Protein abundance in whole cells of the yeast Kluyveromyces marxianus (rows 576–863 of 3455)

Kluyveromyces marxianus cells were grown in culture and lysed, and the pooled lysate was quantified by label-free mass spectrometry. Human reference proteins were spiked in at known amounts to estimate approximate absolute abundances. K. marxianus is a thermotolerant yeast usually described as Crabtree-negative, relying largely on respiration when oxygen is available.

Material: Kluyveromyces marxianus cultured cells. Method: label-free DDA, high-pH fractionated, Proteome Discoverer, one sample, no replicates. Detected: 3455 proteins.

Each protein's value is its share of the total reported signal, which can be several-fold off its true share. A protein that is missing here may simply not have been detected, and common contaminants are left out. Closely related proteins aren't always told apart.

| rank | gene | protein name | amount (ppm) |
| --- | --- | --- | --- |
| 576 | KLMA_70227 | UPF0368 protein YPL225W | 140 |
| 577 | HIS1 | ATP phosphoribosyltransferase | 140 |
| 578 | COX1 | Cytochrome c oxidase subunit 1 | 140 |
| 579 | COX2 | Cytochrome c oxidase subunit 2 | 140 |
| 580 | PHO85 | Negative regulator of the PHO system | 140 |
| 581 | HSP104 | Heat shock protein 104 | 130 |
| 582 | GDB1 | Glycogen debranching enzyme | 130 |
| 583 | ARP3 | Actin-related protein 3 | 130 |
| 584 | YLH47 | LETM1 domain-containing protein YLH47 | 130 |
| 585 | PRB1 | Proteinase YSCB | 130 |
| 586 | FCY1 | Cytosine deaminase | 130 |
| 587 | PHB1 | Prohibitin | 130 |
| 588 | LSB3 | DUF500 super family | 130 |
| 589 | OAC1 | Mitochondrial oxaloacetate transport protein | 130 |
| 590 | EHD3 | 3-hydroxyisobutyryl-CoA hydrolase, mitochondrial | 130 |
| 591 | ACO2a | Aconitate hydratase, mitochondrial | 130 |
| 592 | MRPS17 | 37S ribosomal protein S17 | 130 |
| 593 | RIF1 | Telomere length regulator protein RIF1 | 130 |
| 594 | SER1 | Phosphoserine aminotransferase | 130 |
| 595 | ERG9 | Squalene synthetase | 130 |
| 596 | MSP1 | Protein MSP1 | 130 |
| 597 | RSM28 | 37S ribosomal protein RSM28 | 130 |
| 598 | MSC6 | Meiotic sister-chromatid recombination protein 6 | 130 |
| 599 | KLMA_10486 | Uncharacterized protein YGR266W | 130 |
| 600 | CDC42 | Cell division control protein 42 | 130 |
| 601 | CCT6 | T-complex protein 1 subunit zeta | 130 |
| 602 | CIR1 | Probable electron transfer flavoprotein subunit beta | 130 |
| 603 | HEM12 | Uroporphyrinogen decarboxylase | 130 |
| 604 | SRV2 | Adenylyl cyclase-associated protein | 130 |
| 605 | SAR1 | Small COPII coat GTPase SAR1 | 130 |
| 606 | SEC13 | Protein transport protein SEC13 | 130 |
| 607 | KLMA_50474 | 60S ribosomal protein L29 | 130 |
| 608 | PRS3 | Ribose-phosphate pyrophosphokinase 3 | 130 |
| 609 | HEM13 | Coproporphyrinogen-III oxidase | 130 |
| 610 | KLMA_20455 | NASP-related protein sim3 | 130 |
| 611 | BPL1 | Biotin--protein ligase | 130 |
| 612 | ARP2 | Actin-related protein 2 | 130 |
| 613 | GPD1 | Glycerol-3-phosphate dehydrogenase | 130 |
| 614 | SDH4 | Succinate dehydrogenase [ubiquinone] cytochrome b small subunit | 130 |
| 615 | NOP2 | Putative ribosomal RNA methyltransferase Nop2 | 130 |
| 616 | IDI1 | Isopentenyl-diphosphate Delta-isomerase | 130 |
| 617 | HMG1 | 3-hydroxy-3-methylglutaryl coenzyme A reductase | 130 |
| 618 | ERG6 | Sterol 24-C-methyltransferase | 120 |
| 619 | DLD2 | D-lactate dehydrogenase [cytochrome] 2 | 120 |
| 620 | KLMA_50123 | Uncharacterized CDP-alcohol phosphatidyltransferase class-I family protein with HAD_like super family | 120 |
| 621 | ARO2 | Chorismate synthase | 120 |
| 622 | GLK1 | Phosphotransferase | 120 |
| 623 | RVB1 | RuvB-like helicase | 120 |
| 624 | DEF1 | Uncharacterized protein YKL054C | 120 |
| 625 | FMP43 | Mitochondrial pyruvate carrier | 120 |
| 626 | ERP1 | Protein ERP1 | 120 |
| 627 | UTP22 | U3 small nucleolar RNA-associated protein 22 | 120 |
| 628 | CPR6 | Peptidyl-prolyl cis-trans isomerase D | 120 |
| 629 | KLMA_30562 | Glucose-6-phosphate 1-epimerase | 120 |
| 630 | PTC2 | Protein phosphatase 2C homolog 3 | 120 |
| 631 | PDR16 | Phosphatidylinositol transfer protein PDR16 | 120 |
| 632 | RAG1 | Low-affinity glucose transporter | 120 |
| 633 | TIF34 | Eukaryotic translation initiation factor 3 subunit I | 120 |
| 634 | DOT5 | Peroxiredoxin DOT5 | 120 |
| 635 | YML6 | 54S ribosomal protein YmL6 | 120 |
| 636 | KLMA_30488 | UPF0674 endoplasmic reticulum membrane protein YNR021W | 120 |
| 637 | RFA1 | Replication protein A subunit | 120 |
| 638 | RDI1 | Rho GDP-dissociation inhibitor | 120 |
| 639 | SRP72 | Signal recognition particle subunit SRP72 | 120 |
| 640 | SSH1 | Sec sixty-one protein homolog | 120 |
| 641 | DNM1 | Dynamin-related protein DNM1 | 120 |
| 642 | FTR1 | Plasma membrane iron permease | 120 |
| 643 | PSE1 | Importin subunit beta-3 | 120 |
| 644 | GAS5 | 1,3-beta-glucanosyltransferase | 120 |
| 645 | RPN5 | 26S proteasome regulatory subunit RPN5 | 120 |
| 646 | EAT1 | Ethanol acetyltransferase 1 | 120 |
| 647 | MYO2 | Myosin-2 | 110 |
| 648 | PHO8 | Alkaline phosphatase | 110 |
| 649 | NIT3 | Probable hydrolase NIT3 | 110 |
| 650 | RPN3 | 26S proteasome regulatory subunit RPN3 | 110 |
| 651 | SEC61 | Protein transport protein SEC61 subunit alpha | 110 |
| 652 | ILV1 | Threonine dehydratase | 110 |
| 653 | KLMA_40531 | Uncharacterized protein YKL187C | 110 |
| 654 | GRX8 | Glutaredoxin-like protein YLR364W | 110 |
| 655 | HEM2 | Delta-aminolevulinic acid dehydratase | 110 |
| 656 | SIN3 | Transcriptional regulatory protein SIN3 | 110 |
| 657 | AO-I | Amine oxidase | 110 |
| 658 | NFS1 | Cysteine desulfurase | 110 |
| 659 | KLMA_50028 | Putative 2-hydroxyacid dehydrogenase YPL113C | 110 |
| 660 | NUM1 | Nuclear migration protein NUM1 | 110 |
| 661 | NTF2 | Nuclear transport factor 2 | 110 |
| 662 | QCR6 | Cytochrome b-c1 complex subunit 6 | 110 |
| 663 | FPR3 | FK506-binding protein | 110 |
| 664 | HEM3 | Porphobilinogen deaminase | 110 |
| 665 | MRT4 | Ribosome assembly factor mrt4 | 110 |
| 666 | VPS10 | Sortilin | 110 |
| 667 | YHM2 | Mitochondrial DNA replication protein YHM2 | 110 |
| 668 | PIM1 | Lon protease homolog, mitochondrial | 110 |
| 669 | CIR2 | Probable electron transfer flavoprotein-ubiquinone oxidoreductase | 110 |
| 670 | EDE1 | EH domain-containing and endocytosis protein 1 | 110 |
| 671 | DBP5 | ATP-dependent RNA helicase DBP5 | 110 |
| 672 | THO1 | Protein THO1 | 110 |
| 673 | RHR2 | (DL)-glycerol-3-phosphatase 1 | 110 |
| 674 | RAD23 | UV excision repair protein RAD23 | 110 |
| 675 | RNR2 | Ribonucleoside-diphosphate reductase small chain 1 | 110 |
| 676 | ARDH | D-arabinitol 2-dehydrogenase [ribulose-forming] | 110 |
| 677 | ERG1 | Squalene monooxygenase | 110 |
| 678 | CBP3 | Protein CBP3 | 110 |
| 679 | RPN6 | 26S proteasome regulatory subunit RPN6 | 110 |
| 680 | TOP2 | DNA topoisomerase 2 | 110 |
| 681 | SRM1 | Regulator of chromosome condensation | 110 |
| 682 | rplF | 54S ribosomal protein L6 | 110 |
| 683 | ALT1 | Probable alanine aminotransferase | 110 |
| 684 | ZPR1 | Zinc finger protein ZPR1 | 110 |
| 685 | RSM7 | 37S ribosomal protein S7 | 110 |
| 686 | PRP43 | Pre-mRNA-splicing factor ATP-dependent RNA helicase PRP43 | 110 |
| 687 | YCF1 | Metal resistance protein YCF1 | 110 |
| 688 | THR1 | Homoserine kinase | 110 |
| 689 | GDI1 | Rab GDP dissociation inhibitor | 110 |
| 690 | MRPS5 | 37S ribosomal protein S5 | 110 |
| 691 | ENP1 | Essential nuclear protein 1 | 110 |
| 692 | COX15 | Cytochrome c oxidase assembly protein COX15 | 110 |
| 693 | APE4 | Putative aspartyl aminopeptidase | 100 |
| 694 | CTP1 | Tricarboxylate transport protein | 100 |
| 695 | MVD1 | Diphosphomevalonate decarboxylase | 100 |
| 696 | ARX1 | Probable metalloprotease ARX1 | 100 |
| 697 | FAL1 | ATP-dependent RNA helicase FAL1 | 100 |
| 698 | YCP4 | Flavoprotein-like protein YCP4 | 100 |
| 699 | NAT1 | N-terminal acetyltransferase A complex subunit NAT1 | 100 |
| 700 | NUP170 | Nucleoporin NUP170 | 100 |
| 701 | MRPL35 | 54S ribosomal protein L35 | 100 |
| 702 | KTR1 | Alpha-1,2-mannosyltransferase | 100 |
| 703 | TRP2 | Anthranilate synthase component 1 | 100 |
| 704 | SVL3 | Styryl dye vacuolar localization protein 3 | 100 |
| 705 | KLMA_50481 | Uncharacterized protein YGR130C | 100 |
| 706 | MET1 | Uroporphyrinogen-III C-methyltransferase | 100 |
| 707 | NPR3 | Protein RMD11 | 100 |
| 708 | APT1 | Adenine phosphoribosyltransferase | 100 |
| 709 | P61626ups | Lysozyme C (Chain 19-148) | 100 |
| 710 | SWD2 | COMPASS component SWD2 | 100 |
| 711 | YTA12 | Mitochondrial respiratory chain complexes assembly protein RCA1 | 100 |
| 712 | KLMA_80406 | Uncharacterized trans-sulfuration enzyme YHR112C | 100 |
| 713 | NPT1 | Nicotinate phosphoribosyltransferase | 100 |
| 714 | WBP1 | Dolichyl-diphosphooligosaccharide--protein glycosyltransferase subunit WBP1 | 100 |
| 715 | APE3 | Peptide hydrolase | 100 |
| 716 | RVB2 | RuvB-like helicase | 100 |
| 717 | IML2 | Mitochondrial outer membrane protein IML2 | 99 |
| 718 | PET54 | Protein PET54 | 99 |
| 719 | SAC1 | Phosphoinositide phosphatase SAC1 | 98 |
| 720 | FAA1 | Long-chain-fatty-acid--CoA ligase 1 | 98 |
| 721 | mge1 | GrpE protein homolog | 98 |
| 722 | PRD1 | Saccharolysin | 98 |
| 723 | cysB | Cysteine synthase | 98 |
| 724 | CBR1 | NADH-cytochrome b5 reductase | 98 |
| 725 | KLMA_40144 | Ribosomal protein | 97 |
| 726 | SLT2 | Mitogen-activated protein kinase | 97 |
| 727 | sdh | Uncharacterized oxidoreductase YMR226C | 97 |
| 728 | RSM24 | 37S ribosomal protein S24, mitochondrial | 96 |
| 729 | KLMA_50346 | UPF0676 protein C1494.01 | 96 |
| 730 | SCL1 | Proteasome endopeptidase complex | 96 |
| 731 | LIA1 | Deoxyhypusine hydroxylase | 95 |
| 732 | ZRT2 | Zinc-regulated transporter 2 | 95 |
| 733 | BBC1 | Myosin tail region-interacting protein MTI1 | 95 |
| 734 | YIP3 | PRA1 family protein | 95 |
| 735 | MSS51 | Protein MSS51 | 95 |
| 736 | MRPS18 | 37S ribosomal protein S18 | 94 |
| 737 | GDA1 | Guanosine-diphosphatase | 94 |
| 738 | RPT2 | 26S protease regulatory subunit 4 homolog | 94 |
| 739 | RPC40 | DNA-directed RNA polymerases I and III subunit RPAC1 | 94 |
| 740 | DNF1 | Phospholipid-transporting ATPase | 94 |
| 741 | UBP3 | Ubiquitin carboxyl-terminal hydrolase | 94 |
| 742 | TAF6 | Transcription initiation factor TFIID subunit 6 | 94 |
| 743 | MRPL8 | 54S ribosomal protein L8 | 93 |
| 744 | MNN5 | Alpha-1 2-mannosyltransferase | 93 |
| 745 | ISW1 | ISWI chromatin-remodeling complex ATPase ISW1 | 93 |
| 746 | CDC123 | Cell division cycle protein 123 | 93 |
| 747 | NAT10 | RNA cytidine acetyltransferase | 92 |
| 748 | ICL1 | Isocitrate lyase | 91 |
| 749 | SRP68 | Signal recognition particle subunit SRP68 | 91 |
| 750 | RPN7 | 26S proteasome regulatory subunit RPN7 | 90 |
| 751 | RPT3 | 26S protease regulatory subunit 6B homolog | 90 |
| 752 | SDS23 | Protein SDS23 | 90 |
| 753 | CRM1 | Exportin-1 | 89 |
| 754 | MKT1 | Protein MKT1 | 89 |
| 755 | MRPL24 | 54S ribosomal protein L24 | 89 |
| 756 | MRP13 | 37S ribosomal protein MRP13 | 89 |
| 757 | NUG1 | Nuclear GTP-binding protein NUG1 | 89 |
| 758 | VTC4 | Vacuolar transporter chaperone 4 | 88 |
| 759 | NHP2 | Ribonucloprotein | 88 |
| 760 | RSM25 | 37S ribosomal protein S25, mitochondrial | 88 |
| 761 | RPO31 | DNA-directed RNA polymerase subunit | 88 |
| 762 | KLMA_60222 | Uncharacterized aminotransferase C660.12c | 87 |
| 763 | AIM2 | Protein AIM2 | 87 |
| 764 | RPT4 | 26S protease subunit RPT4 | 87 |
| 765 | MLP1 | Protein MLP1 | 87 |
| 766 | THI72 | Thiamine transporter THI72 | 87 |
| 767 | GCD2 | Translation initiation factor eIF-2B subunit delta | 86 |
| 768 | KLMA_40192 | Translation machinery-associated protein 7 | 86 |
| 769 | NMT1 | Glycylpeptide N-tetradecanoyltransferase | 85 |
| 770 | VMA13 | V-type proton ATPase subunit H | 85 |
| 771 | KLMA_80022 | ATP synthase subunit epsilon | 85 |
| 772 | SLA1 | Actin cytoskeleton-regulatory complex protein SLA1 | 85 |
| 773 | RGD2 | Rho-GTPase-activating protein RGD2 | 85 |
| 774 | KLMA_10627 | Uncharacterized protein YNL040W | 85 |
| 775 | GSH1 | Glutamate--cysteine ligase | 85 |
| 776 | ARC40 | Actin-related protein 2/3 complex subunit | 84 |
| 777 | DRS1 | ATP-dependent RNA helicase DRS1 | 84 |
| 778 | YPT52 | GTP-binding protein YPT52 | 84 |
| 779 | GLC3 | 1,4-alpha-glucan-branching enzyme | 84 |
| 780 | SRP54 | Signal recognition particle 54 kDa protein | 84 |
| 781 | SUI1 | Eukaryotic translation initiation factor eIF-1 | 84 |
| 782 | MAS2 | Mitochondrial-processing peptidase subunit alpha | 83 |
| 783 | PMT1 | Dolichyl-phosphate-mannose--protein mannosyltransferase 1 | 83 |
| 784 | RBG1 | GTP-binding protein RBG1 | 83 |
| 785 | GET4 | UPF0363 protein YOR164C | 83 |
| 786 | MRPL4 | 54S ribosomal protein L4 | 82 |
| 787 | KLMA_40133 | Uncharacterized sugar kinase YDR109C | 82 |
| 788 | KLMA_60551 | Uncharacterized protein YBR053C | 82 |
| 789 | SRO9 | RNA-binding protein SRO9 | 82 |
| 790 | APA2 | 5',5'''-P-1,P-4-tetraphosphate phosphorylase 2 | 82 |
| 791 | SEC16 | Protein transport protein sec16 | 82 |
| 792 | GSY2 | Glycogen [starch] synthase | 82 |
| 793 | rplM | 54S ribosomal protein L23 | 82 |
| 794 | CFL1 | Probable ferric reductase transmembrane component | 82 |
| 795 | CKA2 | Casein kinase II subunit alpha | 82 |
| 796 | KLMA_20510 | Uncharacterized protein YPR148C | 82 |
| 797 | MDM38 | Mitochondrial distribution and morphology protein 38 | 81 |
| 798 | TRP3 | Anthranilate synthase component 2 | 81 |
| 799 | RPN12 | 26S proteasome regulatory subunit RPN12 | 81 |
| 800 | VIP1 | Inositol hexakisphosphate and diphosphoinositol-pentakisphosphate kinase | 81 |
| 801 | RRP12 | Ribosomal RNA-processing protein 12 | 81 |
| 802 | ARC15 | Actin-related protein 2/3 complex subunit 5 | 81 |
| 803 | SGN1 | Nuclear localization sequence-binding protein | 81 |
| 804 | RRF1 | Ribosome-recycling factor | 81 |
| 805 | TRA1 | Transcription-associated protein 1 | 81 |
| 806 | NOP10 | H/ACA ribonucleoprotein complex subunit 3 | 80 |
| 807 | MRP20 | 54S ribosomal protein L41 | 80 |
| 808 | DPM1 | Dolichol-phosphate mannosyltransferase subunit 1 | 80 |
| 809 | EFM5 | Protein-lysine N-methyltransferase EFM5 | 80 |
| 810 | URA3 | Orotidine 5'-phosphate decarboxylase | 79 |
| 811 | MRPL22 | 54S ribosomal protein L22 | 79 |
| 812 | DBP3 | ATP-dependent RNA helicase DBP3 | 79 |
| 813 | INP53 | Inositol polyphosphate 5-phosphatase | 78 |
| 814 | XPT1 | Xanthine phosphoribosyltransferase 1 | 78 |
| 815 | ERP4 | Protein ERP4 | 78 |
| 816 | AHA1 | Hsp90 co-chaperone AHA1 | 78 |
| 817 | rplN | 54S ribosomal protein L38 | 78 |
| 818 | NCE103 | Carbonic anhydrase | 78 |
| 819 | ADK2 | GTP:AMP phosphotransferase, mitochondrial | 77 |
| 820 | SLM1 | Phosphatidylinositol 4 | 77 |
| 821 | VAC8 | Vacuolar protein 8 | 77 |
| 822 | YME1 | Protein YME1 | 77 |
| 823 | DPH5 | Diphthine synthase | 77 |
| 824 | cal1 | Calnexin homolog | 77 |
| 825 | PMT4 | Dolichyl-phosphate-mannose--protein mannosyltransferase 4 | 76 |
| 826 | MRPS9 | 40S ribosomal protein S9 | 76 |
| 827 | CHD1 | Chromo domain-containing protein 1 | 76 |
| 828 | FOL2 | GTP cyclohydrolase 1 | 76 |
| 829 | SSO1 | Protein SSO2 | 76 |
| 830 | AIM45 | Probable electron transfer flavoprotein subunit alpha | 76 |
| 831 | TIF6 | Eukaryotic translation initiation factor 6 | 76 |
| 832 | GET3 | ATPase GET3 | 75 |
| 833 | CDC28 | Cell division control protein 28 | 75 |
| 834 | LHP1 | La protein homolog | 75 |
| 835 | YME2 | Mitochondrial escape protein 2 | 75 |
| 836 | SCD6 | Protein SCD6 | 75 |
| 837 | UTP10 | U3 small nucleolar RNA-associated protein 10 | 75 |
| 838 | PSP2 | Protein PSP2 | 75 |
| 839 | RVS167 | Reduced viability upon starvation protein 167 | 75 |
| 840 | FOL1 | Folic acid synthesis protein fol1 | 75 |
| 841 | SMT3 | Ubiquitin-like protein SMT3 | 75 |
| 842 | RLP7 | Ribosome biogenesis protein RLP7 | 75 |
| 843 | STH1 | Nuclear protein STH1/NPS1 | 75 |
| 844 | KLMA_30376 | UPF0160 protein YER156C | 74 |
| 845 | RPN8 | 26S proteasome regulatory subunit RPN8 | 74 |
| 846 | CYB5 | Cytochrome b5 | 74 |
| 847 | CBC2 | Nuclear cap-binding protein subunit 2 | 74 |
| 848 | RKI1 | Ribose-5-phosphate isomerase | 74 |
| 849 | TMA46 | Translation machinery-associated protein 46 | 74 |
| 850 | HAS1 | RNA helicase | 74 |
| 851 | NOP7 | Pescadillo homolog | 73 |
| 852 | MEU1 | S-methyl-5'-thioadenosine phosphorylase | 73 |
| 853 | STE24 | CAAX prenyl protease | 73 |
| 854 | ADI1 | 1,2-dihydroxy-3-keto-5-methylthiopentene dioxygenase | 73 |
| 855 | ERG3 | C-5 sterol desaturase | 73 |
| 856 | RCK2 | Serine/threonine-protein kinase srk1 | 72 |
| 857 | PST2 | Protoplast secreted protein 2 | 72 |
| 858 | ENT2 | Epsin-2 | 72 |
| 859 | ILV6 | Acetolactate synthase small subunit | 72 |
| 860 | NOP4 | Nucleolar protein 4 | 72 |
| 861 | VMA8 | V-type proton ATPase subunit D | 72 |
| 862 | GGA2 | ADP-ribosylation factor-binding protein GGA2 | 72 |
| 863 | PRE8 | Proteasome endopeptidase complex | 72 |